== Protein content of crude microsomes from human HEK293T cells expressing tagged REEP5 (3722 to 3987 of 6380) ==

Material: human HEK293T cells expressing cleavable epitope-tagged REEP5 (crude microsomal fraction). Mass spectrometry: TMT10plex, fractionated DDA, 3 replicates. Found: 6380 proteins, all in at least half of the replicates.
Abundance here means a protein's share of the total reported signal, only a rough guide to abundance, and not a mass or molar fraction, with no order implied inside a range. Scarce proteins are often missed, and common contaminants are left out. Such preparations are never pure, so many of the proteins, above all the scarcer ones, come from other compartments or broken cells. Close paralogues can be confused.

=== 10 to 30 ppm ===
- ABCB6 ATP-binding cassette sub-family B member 6 [Q9NP58]
- ABCD4 Lysosomal cobalamin transporter ABCD4 [O14678]
- ACAP2 Arf-GAP with coiled-coil, ANK repeat and PH domain-containing protein 2 [Q15057]
- ACY1 Aminoacylase-1 [Q03154]
- ALG8 Dolichyl pyrophosphate Glc1Man9GlcNAc2 alpha-1,3-glucosyltransferase [Q9BVK2]
- ALKBH4 Alpha-ketoglutarate-dependent dioxygenase alkB homolog 4 [Q9NXW9]
- ALKBH5 RNA demethylase ALKBH5 [Q6P6C2]
- ANAPC10 Anaphase-promoting complex subunit 10 [Q9UM13]
- ANGEL1 Protein angel homolog 1 [Q9UNK9]
- ANKRD50 Ankyrin repeat domain-containing protein 50 [Q9ULJ7]
- ANKZF1 tRNA endonuclease ANKZF1 [Q9H8Y5]
- AP1S2 AP-1 complex subunit sigma-2 [P56377]
- AREL1 Apoptosis-resistant E3 ubiquitin protein ligase 1 [O15033]
- ARL13B ADP-ribosylation factor-like protein 13B [Q3SXY8]
- ARL14EP ARL14 effector protein [Q8N8R7]
- ATG16L1 Autophagy-related protein 16-1 [Q676U5]
- ATG4C Cysteine protease ATG4C [Q96DT6]
- ATP13A3 Polyamine-transporting ATPase 13A3 [Q9H7F0]
- BDH2 Dehydrogenase/reductase SDR family member 6 [Q9BUT1]
- BLTP2 Bridge-like lipid transfer protein family member 2 [Q14667]
- BLZF1 Golgin-45 [Q9H2G9]
- BRAF Serine/threonine-protein kinase B-raf [P15056]
- C1GALT1 Glycoprotein-N-acetylgalactosamine 3-beta-galactosyltransferase 1 [Q9NS00]
- C2CD3 C2 domain-containing protein 3 [Q4AC94]
- C2CD5 C2 domain-containing protein 5 [Q86YS7]
- CASP8AP2 CASP8-associated protein 2 [Q9UKL3]
- CAST Calpastatin [P20810]
- CAVIN1 Caveolae-associated protein 1 [Q6NZI2]
- CC2D1B Coiled-coil and C2 domain-containing protein 1B [Q5T0F9]
- CCZ1B Vacuolar fusion protein CCZ1 homolog B [P86790]
- CD46 Membrane cofactor protein [P15529]
- CDCA7L Cell division cycle-associated 7-like protein [Q96GN5]
- CHDH Choline dehydrogenase, mitochondrial [Q8NE62]
- CLSPN Claspin [Q9HAW4]
- CLTB Clathrin light chain B [P09497]
- COA1 Cytochrome c oxidase assembly factor 1 homolog [Q9GZY4]
- CREB1 Cyclic AMP-responsive element-binding protein 1 [P16220]
- CRYBG3 Very large A-kinase anchor protein [Q68DQ2]
- CSNK1D Casein kinase I isoform delta [P48730]
- CST3 Cystatin-C [P01034]
- CUL2 Cullin-2 [Q13617]
- CUTA Protein CutA [O60888]
- CYP2S1 Cytochrome P450 2S1 [Q96SQ9]
- DCP2 m7GpppN-mRNA hydrolase [Q8IU60]
- DDI2 Protein DDI1 homolog 2 [Q5TDH0]
- DDX51 ATP-dependent RNA helicase DDX51 [Q8N8A6]
- DDX52 Probable ATP-dependent RNA helicase DDX52 [Q9Y2R4]
- DERL2 Derlin-2 [Q9GZP9]
- DHFR Dihydrofolate reductase [P00374]
- DNAJC17 DnaJ homolog subfamily C member 17 [Q9NVM6]
- DNMBP Dynamin-binding protein [Q6XZF7]
- DPH6 Diphthine--ammonia ligase [Q7L8W6]
- DYNC2LI1 Cytoplasmic dynein 2 light intermediate chain 1 [Q8TCX1]
- EAPP E2F-associated phosphoprotein [Q56P03]
- EIPR1 EARP and GARP complex-interacting protein 1 [Q53HC9]
- EPHA7 Ephrin type-A receptor 7 [Q15375]
- EPN2 Epsin-2 [O95208]
- ERN1 Serine/threonine-protein kinase/endoribonuclease IRE1 [O75460]
- ESPL1 Separin [Q14674]
- EXOC6B Exocyst complex component 6B [Q9Y2D4]
- FAH Fumarylacetoacetase [P16930]
- FAM118B Protein FAM118B [Q9BPY3]
- FAM120B Constitutive coactivator of peroxisome proliferator-activated receptor gamma [Q96EK7]
- FAM136A Protein FAM136A [Q96C01]
- FAM169A Soluble lamin-associated protein of 75 kDa [Q9Y6X4]
- FAM234A Protein FAM234A [Q9H0X4]
- FAM83H Protein FAM83H [Q6ZRV2]
- FDX1 Adrenodoxin, mitochondrial [P10109]
- FHL3 Four and a half LIM domains protein 3 [Q13643]
- FIP1L1 Pre-mRNA 3'-end-processing factor FIP1 [Q6UN15]
- FPGT Fucose-1-phosphate guanylyltransferase [O14772]
- FRYL Protein furry homolog-like [O94915]
- GALNT14 Polypeptide N-acetylgalactosaminyltransferase 14 [Q96FL9]
- GANC Neutral alpha-glucosidase C [Q8TET4]
- GGT7 Glutathione hydrolase 7 [Q9UJ14]
- GPR89A Golgi pH regulator A [B7ZAQ6]
- GRK2 Beta-adrenergic receptor kinase 1 [P25098]
- GRK6 G protein-coupled receptor kinase 6 [P43250]
- GTF2H2 General transcription factor IIH subunit 2 [Q13888]
- H3-7 Histone H3-7 [Q5TEC6]
- HDAC6 Protein deacetylase HDAC6 [Q9UBN7]
- HEXIM1 Protein HEXIM1 [O94992]
- HPCAL1 Hippocalcin-like protein 1 [P37235]
- HSDL1 Inactive hydroxysteroid dehydrogenase-like protein 1 [Q3SXM5]
- IGSF8 Immunoglobulin superfamily member 8 [Q969P0]
- INCENP Inner centromere protein [Q9NQS7]
- INPPL1 Phosphatidylinositol 3,4,5-trisphosphate 5-phosphatase 2 [O15357]
- INTS11 Integrator complex subunit 11 [Q5TA45]
- INTS6 Integrator complex subunit 6 [Q9UL03]
- INTS6L Integrator complex subunit 6-like [Q5JSJ4]
- IRF3 Interferon regulatory factor 3 [Q14653]
- IRGQ Immunity-related GTPase family Q protein [Q8WZA9]
- ITPRIPL2 Inositol 1,4,5-trisphosphate receptor-interacting protein-like 2 [Q3MIP1]
- KAT2A Histone acetyltransferase KAT2A [Q92830]
- KAT6A Histone acetyltransferase KAT6A [Q92794]
- KATNAL1 Katanin p60 ATPase-containing subunit A-like 1 [Q9BW62]
- KBTBD7 Kelch repeat and BTB domain-containing protein 7 [Q8WVZ9]
- KCTD10 BTB/POZ domain-containing adapter for CUL3-mediated RhoA degradation protein 3 [Q9H3F6]
- KEAP1 Kelch-like ECH-associated protein 1 [Q14145]
- KIAA1549 UPF0606 protein KIAA1549 [Q9HCM3]
- KLHL11 Kelch-like protein 11 [Q9NVR0]
- KLHL18 Kelch-like protein 18 [O94889]
- LAMA5 Laminin subunit alpha-5 [O15230]
- LAMP2 Lysosome-associated membrane glycoprotein 2 [P13473]
- LDLR Low-density lipoprotein receptor [P01130]
- LSM4 U6 snRNA-associated Sm-like protein LSm4 [Q9Y4Z0]
- MACROH2A1 Core histone macro-H2A.1 [O75367]
- MAN1A2 Mannosyl-oligosaccharide 1,2-alpha-mannosidase IB [O60476]
- MARK3 MAP/microtubule affinity-regulating kinase 3 [P27448]
- MBOAT2 Membrane-bound glycerophospholipid O-acyltransferase 2 [Q6ZWT7]
- MED20 Mediator of RNA polymerase II transcription subunit 20 [Q9H944]
- MED6 Mediator of RNA polymerase II transcription subunit 6 [O75586]
- MED8 Mediator of RNA polymerase II transcription subunit 8 [Q96G25]
- MEPCE 7SK snRNA methylphosphate capping enzyme [Q7L2J0]
- METTL14 N(6)-adenosine-methyltransferase non-catalytic subunit METTL14 [Q9HCE5]
- MFAP3 Microfibril-associated glycoprotein 3 [P55082]
- MID1 E3 ubiquitin-protein ligase Midline-1 [O15344]
- MIER1 Mesoderm induction early response protein 1 [Q8N108]
- MOCS3 Adenylyltransferase and sulfurtransferase MOCS3 [O95396]
- MPHOSPH8 M-phase phosphoprotein 8 [Q99549]
- MRM3 rRNA methyltransferase 3, mitochondrial [Q9HC36]
- MRPL12 Large ribosomal subunit protein bL12m [P52815]
- MRPL27 Large ribosomal subunit protein bL27m [Q9P0M9]
- MRPS17 Small ribosomal subunit protein uS17m [Q9Y2R5]
- MRPS18A Large ribosomal subunit protein mL66 [Q9NVS2]
- MRPS26 Small ribosomal subunit protein mS26 [Q9BYN8]
- MRPS28 Small ribosomal subunit protein bS1m [Q9Y2Q9]
- MTCL1 Microtubule cross-linking factor 1 [Q9Y4B5]
- MTERF4 Transcription termination factor 4, mitochondrial [Q7Z6M4]
- MTHFD2 Bifunctional methylenetetrahydrofolate dehydrogenase/cyclohydrolase, mitochondrial [P13995]
- MTX2 Metaxin-2 [O75431]
- MYO1F Unconventional myosin-If [O00160]
- NAT1 Arylamine N-acetyltransferase 1 [P18440]
- NDRG2 Protein NDRG2 [Q9UN36]
- NDUFAF2 NADH dehydrogenase [ubiquinone] 1 alpha subcomplex assembly factor 2 [Q8N183]
- NDUFB10 NADH dehydrogenase [ubiquinone] 1 beta subcomplex subunit 10 [O96000]
- NECAP1 Adaptin ear-binding coat-associated protein 1 [Q8NC96]
- NFKBIB NF-kappa-B inhibitor beta [Q15653]
- NGLY1 Peptide-N(4)-(N-acetyl-beta-glucosaminyl)asparagine amidase [Q96IV0]
- NOL7 U3 small nucleolar RNA-associated protein NOL7 [Q9UMY1]
- NOPCHAP1 NOP protein chaperone 1 [Q8N5I9]
- NPM3 Nucleoplasmin-3 [O75607]
- NRDE2 Nuclear exosome regulator NRDE2 [Q9H7Z3]
- NSL1 Kinetochore-associated protein NSL1 homolog [Q96IY1]
- NSMCE2 E3 SUMO-protein ligase NSE2 [Q96MF7]
- NUCKS1 Nuclear ubiquitous casein and cyclin-dependent kinase substrate 1 [Q9H1E3]
- NUDT16L1 Tudor-interacting repair regulator protein [Q9BRJ7]
- NUDT3 Diphosphoinositol polyphosphate phosphohydrolase 1 [O95989]
- NUDT7 Peroxisomal coenzyme A diphosphatase NUDT7 [P0C024]
- NUP42 Nucleoporin NUP42 [O15504]
- NUP54 Nucleoporin p54 [Q7Z3B4]
- ORC1 Origin recognition complex subunit 1 [Q13415]
- OSBPL5 Oxysterol-binding protein-related protein 5 [Q9H0X9]
- PDCD10 Programmed cell death protein 10 [Q9BUL8]
- PDXP Chronophin [Q96GD0]
- PEDS1 Plasmanylethanolamine desaturase 1 [A5PLL7]
- PEPD Xaa-Pro dipeptidase [P12955]
- PEX10 Peroxisome biogenesis factor 10 [O60683]
- PFN2 Profilin-2 [P35080]
- PHC2 Polyhomeotic-like protein 2 [Q8IXK0]
- PIGN GPI ethanolamine phosphate transferase 1 [O95427]
- PIP4K2A Phosphatidylinositol 5-phosphate 4-kinase type-2 alpha [P48426]
- PIP4K2B Phosphatidylinositol 5-phosphate 4-kinase type-2 beta [P78356]
- PIP5K1A Phosphatidylinositol 4-phosphate 5-kinase type-1 alpha [Q99755]
- PIR Pirin [O00625]
- PM20D2 Xaa-Arg dipeptidase [Q8IYS1]
- PNO1 RNA-binding protein PNO1 [Q9NRX1]
- POLR2M DNA-directed RNA polymerase II subunit GRINL1A [P0CAP2]
- POLRMT DNA-directed RNA polymerase, mitochondrial [O00411]
- PPP3CC Serine/threonine-protein phosphatase 2B catalytic subunit gamma isoform [P48454]
- PPP6R2 Serine/threonine-protein phosphatase 6 regulatory subunit 2 [O75170]
- PRAF2 PRA1 family protein 2 [O60831]
- PRIM1 DNA primase small subunit [P49642]
- PRKAA1 5'-AMP-activated protein kinase catalytic subunit alpha-1 [Q13131]
- PRKD3 Serine/threonine-protein kinase D3 [O94806]
- PRPS1 Ribose-phosphate pyrophosphokinase 1 [P60891]
- PSMG3 Proteasome assembly chaperone 3 [Q9BT73]
- PTDSS2 Phosphatidylserine synthase 2 [Q9BVG9]
- QTRT2 Queuine tRNA-ribosyltransferase accessory subunit 2 [Q9H974]
- RAD54L2 Helicase ARIP4 [Q9Y4B4]
- RBSN Rabenosyn-5 [Q9H1K0]
- RHOBTB3 Rho-related BTB domain-containing protein 3 [O94955]
- RIC8B Chaperone Ric-8B [Q9NVN3]
- RIPK2 Receptor-interacting serine/threonine-protein kinase 2 [O43353]
- RMND5A E3 ubiquitin-protein transferase RMND5A [Q9H871]
- RNF123 E3 ubiquitin-protein ligase RNF123 [Q5XPI4]
- RNF138 E3 ubiquitin-protein ligase RNF138 [Q8WVD3]
- RNF214 RING finger protein 214 [Q8ND24]
- RNGTT mRNA-capping enzyme [O60942]
- RPP40 Ribonuclease P protein subunit p40 [O75818]
- RSBN1 Lysine-specific demethylase 9 [Q5VWQ0]
- RSRC1 Serine/Arginine-related protein 53 [Q96IZ7]
- RTCA RNA 3'-terminal phosphate cyclase [O00442]
- S100A10 Protein S100-A10 [P60903]
- SCRN1 Secernin-1 [Q12765]
- SCYL1 N-terminal kinase-like protein [Q96KG9]
- SCYL2 SCY1-like protein 2 [Q6P3W7]
- SEC11A Signal peptidase complex catalytic subunit SEC11A [P67812]
- SELENOK Selenoprotein K [Q9Y6D0]
- SEPHS1 Selenide, water dikinase 1 [P49903]
- SETD7 Histone-lysine N-methyltransferase SETD7 [Q8WTS6]
- SF3A2 Splicing factor 3A subunit 2 [Q15428]
- SF3B6 Splicing factor 3B subunit 6 [Q9Y3B4]
- SH3PXD2B SH3 and PX domain-containing protein 2B [A1X283]
- SIAE Sialate O-acetylesterase [Q9HAT2]
- SIN3B Paired amphipathic helix protein Sin3b [O75182]
- SIPA1 Signal-induced proliferation-associated protein 1 [Q96FS4]
- SIPA1L1 Signal-induced proliferation-associated 1-like protein 1 [O43166]
- SLAIN1 SLAIN motif-containing protein 1 [Q8ND83]
- SLC1A3 Excitatory amino acid transporter 1 [P43003]
- SLC2A1 Solute carrier family 2, facilitated glucose transporter member 1 [P11166]
- SLC35E1 Solute carrier family 35 member E1 [Q96K37]
- SLC38A2 Sodium-coupled neutral amino acid symporter 2 [Q96QD8]
- SLC66A2 Solute carrier family 66 member 2 [Q8N2U9]
- SLC7A6 Y+L amino acid transporter 2 [Q92536]
- SLC9A1 Sodium/hydrogen exchanger 1 [P19634]
- SLF2 SMC5-SMC6 complex localization factor protein 2 [Q8IX21]
- SNX7 Sorting nexin-7 [Q9UNH6]
- SNX9 Sorting nexin-9 [Q9Y5X1]
- SPAST Spastin [Q9UBP0]
- SPTY2D1 Protein SPT2 homolog [Q68D10]
- SQSTM1 Sequestosome-1 [Q13501]
- SREK1 Splicing regulatory glutamine/lysine-rich protein 1 [Q8WXA9]
- SSU72 RNA polymerase II subunit A C-terminal domain phosphatase SSU72 [Q9NP77]
- SUCLA2 Succinate--CoA ligase [ADP-forming] subunit beta, mitochondrial [Q9P2R7]
- TAB1 TGF-beta-activated kinase 1 and MAP3K7-binding protein 1 [Q15750]
- TACO1 Translational activator of cytochrome c oxidase 1 [Q9BSH4]
- TAF1A TATA box-binding protein-associated factor RNA polymerase I subunit A [Q15573]
- TAF1C TATA box-binding protein-associated factor RNA polymerase I subunit C [Q15572]
- TAF7 Transcription initiation factor TFIID subunit 7 [Q15545]
- TAP1 Antigen peptide transporter 1 [Q03518]
- TAPT1 Transmembrane anterior posterior transformation protein 1 homolog [Q6NXT6]
- TBCK TBC domain-containing protein kinase-like protein [Q8TEA7]
- TFB1M Dimethyladenosine transferase 1, mitochondrial [Q8WVM0]
- THADA tRNA (32-2'-O)-methyltransferase regulator THADA [Q6YHU6]
- TIA1 Cytotoxic granule associated RNA binding protein TIA1 [P31483]
- TMA16 Translation machinery-associated protein 16 [Q96EY4]
- TMCC2 Transmembrane and coiled-coil domains protein 2 [O75069]
- TMED1 Transmembrane emp24 domain-containing protein 1 [Q13445]
- TOPORS E3 ubiquitin-protein ligase Topors [Q9NS56]
- TPCN1 Two pore channel protein 1 [Q9ULQ1]
- TRMT10A tRNA methyltransferase 10 homolog A [Q8TBZ6]
- TSC1 Hamartin [Q92574]
- TSEN2 tRNA-splicing endonuclease subunit Sen2 [Q8NCE0]
- TTC38 Tetratricopeptide repeat protein 38 [Q5R3I4]
- UBA5 Ubiquitin-like modifier-activating enzyme 5 [Q9GZZ9]
- UBE2E2 Ubiquitin-conjugating enzyme E2 E2 [Q96LR5]
- UBE2E3 Ubiquitin-conjugating enzyme E2 E3 [Q969T4]
- UNC5C Netrin receptor UNC5C [O95185]
- UQCRB Cytochrome b-c1 complex subunit 7 [P14927]
- URI1 Unconventional prefoldin RPB5 interactor 1 [O94763]
- USP25 Ubiquitin carboxyl-terminal hydrolase 25 [Q9UHP3]
- USP32 Ubiquitin carboxyl-terminal hydrolase 32 [Q8NFA0]
- UXT Protein UXT [Q9UBK9]
- VIPAS39 Spermatogenesis-defective protein 39 homolog [Q9H9C1]
- VPS16 Vacuolar protein sorting-associated protein 16 homolog [Q9H269]
- WASF1 Actin-binding protein WASF1 [Q92558]
- WDR70 WD repeat-containing protein 70 [Q9NW82]
- WNK2 Serine/threonine-protein kinase WNK2 [Q9Y3S1]
- XRCC4 DNA repair protein XRCC4 [Q13426]
- ZFP62 Zinc finger protein 62 homolog [Q8NB50]
- ZFP91 E3 ubiquitin-protein ligase ZFP91 [Q96JP5]
- ZFYVE26 Zinc finger FYVE domain-containing protein 26 [Q68DK2]
- ZNF217 Zinc finger protein 217 [O75362]
- ZNF317 Zinc finger protein 317 [Q96PQ6]
- ZNF324 Zinc finger protein 324A [O75467]